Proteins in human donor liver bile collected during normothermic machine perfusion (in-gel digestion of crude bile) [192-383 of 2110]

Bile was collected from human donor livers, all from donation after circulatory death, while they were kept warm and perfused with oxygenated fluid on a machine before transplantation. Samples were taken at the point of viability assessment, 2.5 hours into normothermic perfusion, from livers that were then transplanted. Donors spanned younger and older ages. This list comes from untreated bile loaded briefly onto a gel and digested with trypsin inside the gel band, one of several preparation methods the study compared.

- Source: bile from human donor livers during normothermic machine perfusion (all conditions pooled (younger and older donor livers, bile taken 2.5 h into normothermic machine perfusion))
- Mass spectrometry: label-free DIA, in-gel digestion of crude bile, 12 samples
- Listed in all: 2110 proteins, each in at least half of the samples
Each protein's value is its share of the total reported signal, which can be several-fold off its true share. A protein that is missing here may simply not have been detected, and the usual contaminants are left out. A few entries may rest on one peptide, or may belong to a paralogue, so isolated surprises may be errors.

CD59 (CD59 glycoprotein): 490 ppm; YWHAE (14-3-3 protein epsilon): 470 ppm; CLIC1 (Chloride intracellular channel protein 1): 470 ppm; TM9SF3 (Transmembrane 9 superfamily member 3): 470 ppm, found in 7 of 12; CCS (Copper chaperone for superoxide dismutase): 470 ppm; MAN1A1 (Mannosyl-oligosaccharide 1,2-alpha-mannosidase IA): 470 ppm; YWHAZ (14-3-3 protein zeta/delta): 470 ppm; AKR1C4 (Aldo-keto reductase family 1 member C4): 470 ppm; LDHB (L-lactate dehydrogenase B chain): 460 ppm; CFL1 (Cofilin-1): 460 ppm; BHMT2 (S-methylmethionine--homocysteine S-methyltransferase BHMT2): 460 ppm; ACO1 (Cytoplasmic aconitate hydratase): 460 ppm; F2 (Prothrombin): 450 ppm; IGHV3-20 (Immunoglobulin heavy variable 3-20): 450 ppm; HSPA8 (Heat shock cognate 71 kDa protein): 440 ppm; RAP1B (Ras-related protein Rap-1b): 440 ppm; DDT (D-dopachrome decarboxylase): 440 ppm; CFI (Complement factor I): 440 ppm; PSMA7 (Proteasome subunit alpha type-7): 430 ppm; GCLC (Glutamate--cysteine ligase catalytic subunit): 430 ppm; LBP (Lipopolysaccharide-binding protein): 430 ppm.
SERPINA4 (Kallistatin): 430 ppm; ADH6 (Alcohol dehydrogenase 6): 420 ppm; VIM (Vimentin): 420 ppm; GPRC5C (G-protein coupled receptor family C group 5 member C): 420 ppm; IGHV3-30/IGHV3-30-5 (Immunoglobulin heavy variable 3-30): 420 ppm; APOA2 (Apolipoprotein A-II): 420 ppm; TXN (Thioredoxin): 420 ppm; ALDH1L1 (Cytosolic 10-formyltetrahydrofolate dehydrogenase): 410 ppm; TALDO1 (Transaldolase): 410 ppm; ASGR1 (Asialoglycoprotein receptor 1): 410 ppm, found in 10 of 12; CA3 (Carbonic anhydrase 3): 410 ppm; C6 (Complement component C6): 400 ppm; NUCB1 (Nucleobindin-1): 400 ppm; RAB1B (Ras-related protein Rab-1B): 400 ppm; CTSZ (Cathepsin Z): 390 ppm; PSMA1 (Proteasome subunit alpha type-1): 390 ppm; PPIA (Peptidyl-prolyl cis-trans isomerase A): 390 ppm; PCTP (Phosphatidylcholine transfer protein): 390 ppm; IGHV1-2 (Immunoglobulin heavy variable 1-2): 390 ppm; PGLYRP2 (N-acetylmuramoyl-L-alanine amidase): 380 ppm; PLS3 (Plastin-3): 380 ppm.
LTA4H (Leukotriene A-4 hydrolase): 380 ppm; LMNA (Prelamin-A/C): 380 ppm; BPGM (Bisphosphoglycerate mutase): 370 ppm; EEF2 (Elongation factor 2): 370 ppm; RGN (Regucalcin): 370 ppm; ESD (S-formylglutathione hydrolase): 370 ppm; ACSL6 (Long-chain-fatty-acid--CoA ligase 6): 370 ppm, found in 9 of 12; CRYL1 (Lambda-crystallin homolog): 370 ppm; YWHAB (14-3-3 protein beta/alpha): 370 ppm; GPI (Glucose-6-phosphate isomerase): 370 ppm; APEH (Acylamino-acid-releasing enzyme): 360 ppm; SDHA (Succinate dehydrogenase [ubiquinone] flavoprotein subunit, mitochondrial): 360 ppm, found in 10 of 12; TKT (Transketolase): 360 ppm; ACTC1 (Actin, alpha cardiac muscle 1): 360 ppm; C1QC (Complement C1q subcomponent subunit C): 360 ppm; ACY1 (Aminoacylase-1): 360 ppm; PSMB1 (Proteasome subunit beta type-1): 360 ppm; ACTR3 (Actin-related protein 3): 360 ppm; IGHV1-8 (Immunoglobulin heavy variable 1-8): 360 ppm; SPP1 (Osteopontin): 360 ppm, found in 11 of 12; MPST (3-mercaptopyruvate sulfurtransferase): 360 ppm.
KRT7 (Keratin, type II cytoskeletal 7): 350 ppm; C1QA (Complement C1q subcomponent subunit A): 350 ppm, found in 11 of 12; C1QB (Complement C1q subcomponent subunit B): 350 ppm; MTHFD1 (C-1-tetrahydrofolate synthase, cytoplasmic): 350 ppm; HPN (Serine protease hepsin): 350 ppm; LAP3 (Cytosol aminopeptidase): 350 ppm; CPN2 (Carboxypeptidase N subunit 2): 340 ppm; PSMA4 (Proteasome subunit alpha type-4): 340 ppm; ACTN1 (Alpha-actinin-1): 340 ppm; DEFA1/DEFA3 (Neutrophil defensin 1): 340 ppm; GALK2 (N-acetylgalactosamine kinase): 340 ppm; ITIH3 (Inter-alpha-trypsin inhibitor heavy chain H3): 330 ppm; IGLV1-47 (Immunoglobulin lambda variable 1-47): 330 ppm; HAAO (3-hydroxyanthranilate 3,4-dioxygenase): 330 ppm; SPR (Sepiapterin reductase): 330 ppm, found in 11 of 12; CAP1 (Adenylyl cyclase-associated protein 1): 330 ppm; SOD1 (Superoxide dismutase [Cu-Zn]): 330 ppm; ENO1 (Alpha-enolase): 330 ppm; AK1 (Adenylate kinase isoenzyme 1): 330 ppm; MAT1A (S-adenosylmethionine synthase isoform type-1): 320 ppm; COL6A3 (Collagen alpha-3(VI) chain): 320 ppm.
IGLV3-25 (Immunoglobulin lambda variable 3-25): 320 ppm; PBLD (Phenazine biosynthesis-like domain-containing protein): 320 ppm; AKR1C3 (Aldo-keto reductase family 1 member C3): 320 ppm; ADH5 (Alcohol dehydrogenase class-3): 320 ppm; HSPA1A/HSPA1B (Heat shock 70 kDa protein 1A): 320 ppm; GSN (Gelsolin): 320 ppm; PSMA5 (Proteasome subunit alpha type-5): 320 ppm; ACLY (ATP-citrate synthase): 310 ppm; TMPRSS6 (Transmembrane protease serine 6): 310 ppm; ACTN4 (Alpha-actinin-4): 310 ppm; IGLV8-61 (Immunoglobulin lambda variable 8-61): 310 ppm; C1RL (Complement C1r subcomponent-like protein): 310 ppm; HRG (Histidine-rich glycoprotein): 310 ppm; CAPN1 (Calpain-1 catalytic subunit): 310 ppm; PARK7 (Parkinson disease protein 7): 310 ppm; H2BC20P/H2BC19P (Putative histone H2B type 2-C): 310 ppm, found in 11 of 12; F12 (Coagulation factor XII): 310 ppm; PYGL (Glycogen phosphorylase, liver form): 310 ppm; IGKV2-24 (Immunoglobulin kappa variable 2-24): 310 ppm; UGDH (UDP-glucose 6-dehydrogenase): 300 ppm; NIT2 (Omega-amidase NIT2): 300 ppm.
DTYMK (Thymidylate kinase): 300 ppm, found in 10 of 12; P4HB (Protein disulfide-isomerase): 300 ppm; ALDH9A1 (4-trimethylaminobutyraldehyde dehydrogenase): 300 ppm; QDPR (Dihydropteridine reductase): 300 ppm; TUBA1B (Tubulin alpha-1B chain): 300 ppm; NAPRT (Nicotinate phosphoribosyltransferase): 300 ppm; UBE2V1 (Ubiquitin-conjugating enzyme E2 variant 1): 300 ppm; LGALS3BP (Galectin-3-binding protein): 300 ppm; RAB6A (Ras-related protein Rab-6A): 300 ppm, found in 11 of 12; ANXA13 (Annexin A13): 290 ppm; GDA (Guanine deaminase): 290 ppm; MIF (Macrophage migration inhibitory factor): 290 ppm; ABCB4 (Phosphatidylcholine translocator ABCB4): 290 ppm, found in 11 of 12; ENO3 (Beta-enolase): 290 ppm; TGFBI (Transforming growth factor-beta-induced protein ig-h3): 290 ppm; LRP1 (Prolow-density lipoprotein receptor-related protein 1): 290 ppm; PSMB5 (Proteasome subunit beta type-5): 290 ppm; PSMB6 (Proteasome subunit beta type-6): 290 ppm; HAGH (Hydroxyacylglutathione hydrolase, mitochondrial): 290 ppm; PITPNB (Phosphatidylinositol transfer protein beta isoform): 290 ppm; ARF3/ARF1 (ADP-ribosylation factor 3): 290 ppm.
SERPINA5 (Plasma serine protease inhibitor): 280 ppm; ATRN (Attractin): 280 ppm; FBP1 (Fructose-1,6-bisphosphatase 1): 280 ppm; NT5E (5'-nucleotidase): 280 ppm; TUBB (Tubulin beta chain): 280 ppm, found in 11 of 12; GPT (Alanine aminotransferase 1): 280 ppm; CRYZ (Quinone oxidoreductase): 280 ppm; IGHV5-51 (Immunoglobulin heavy variable 5-51): 280 ppm; SLC2A1 (Solute carrier family 2, facilitated glucose transporter member 1): 280 ppm; ARPC4 (Actin-related protein 2/3 complex subunit 4): 280 ppm; TGM2 (Protein-glutamine gamma-glutamyltransferase 2): 280 ppm; FLNA (Filamin-A): 270 ppm; FDPS (Farnesyl pyrophosphate synthase): 270 ppm; GLOD4 (Glyoxalase domain-containing protein 4): 270 ppm; IGLV7-46 (Immunoglobulin lambda variable 7-46): 270 ppm; MMP8 (Neutrophil collagenase): 270 ppm, found in 11 of 12; RADX (RPA-related protein RADX): 270 ppm, found in 9 of 12; ISOC1 (Isochorismatase domain-containing protein 1): 270 ppm, found in 11 of 12; IGHV6-1 (Immunoglobulin heavy variable 6-1): 270 ppm; GSR (Glutathione reductase, mitochondrial): 260 ppm; MMP9 (Matrix metalloproteinase-9): 260 ppm.
EPHX2 (Bifunctional epoxide hydrolase 2): 260 ppm; CDC42 (Cell division control protein 42 homolog): 260 ppm; TKFC (Triokinase/FMN cyclase): 260 ppm; ALPL (Alkaline phosphatase, tissue-nonspecific isozyme): 260 ppm; CPM (Carboxypeptidase M): 260 ppm; FBLN1 (Fibulin-1): 260 ppm; VDAC1 (Non-selective voltage-gated ion channel VDAC1): 250 ppm, found in 11 of 12; ENPEP (Glutamyl aminopeptidase): 250 ppm, found in 10 of 12; SELENOP (Selenoprotein P): 250 ppm; SLX4IP (Protein SLX4IP): 250 ppm; KLKB1 (Plasma kallikrein): 250 ppm; IDH2 (Isocitrate dehydrogenase [NADP], mitochondrial): 250 ppm; GLG1 (Golgi apparatus protein 1): 250 ppm; RPL10A (Large ribosomal subunit protein uL1): 250 ppm; CPPED1 (Serine/threonine-protein phosphatase CPPED1): 250 ppm; C8A (Complement component C8 alpha chain): 250 ppm; SLC6A2 (Sodium-dependent noradrenaline transporter): 250 ppm, found in 11 of 12; PDIA3 (Protein disulfide-isomerase A3): 250 ppm; SPTAN1 (Spectrin alpha chain, non-erythrocytic 1): 250 ppm; USP14 (Ubiquitin carboxyl-terminal hydrolase 14): 250 ppm; PPIB (Peptidyl-prolyl cis-trans isomerase B): 250 ppm.
LYZ (Lysozyme C): 250 ppm, found in 11 of 12; PSMA3 (Proteasome subunit alpha type-3): 250 ppm; CCT2 (T-complex protein 1 subunit beta): 240 ppm; THBS1 (Thrombospondin-1): 240 ppm; APOD (Apolipoprotein D): 240 ppm; ITGB1 (Integrin beta-1): 240 ppm; FABP4 (Fatty acid-binding protein, adipocyte): 240 ppm; FTL (Ferritin light chain): 240 ppm; EIF4G1 (Eukaryotic translation initiation factor 4 gamma 1): 240 ppm; BDH2 (Dehydrogenase/reductase SDR family member 6): 240 ppm, found in 10 of 12; SERPINB1 (Leukocyte elastase inhibitor): 240 ppm; LTF (Lactotransferrin): 230 ppm; MUC1 (Mucin-1): 230 ppm; LXN (Latexin): 230 ppm, found in 11 of 12; SAA4 (Serum amyloid A-4 protein): 230 ppm; PCYT1A (Choline-phosphate cytidylyltransferase A): 230 ppm, found in 8 of 12; DARS1 (Aspartate--tRNA ligase, cytoplasmic): 230 ppm; ATP4B (Potassium-transporting ATPase subunit beta): 230 ppm, found in 11 of 12; IGHV3-9/IGHV3-43D (Immunoglobulin heavy variable 3-9): 230 ppm, found in 11 of 12; EEF1G (Elongation factor 1-gamma): 230 ppm; AMDHD1 (Probable imidazolonepropionase): 230 ppm.
CAPG (Macrophage-capping protein): 220 ppm; AKR1B10 (Aldo-keto reductase family 1 member B10): 220 ppm; TTR (Transthyretin): 220 ppm.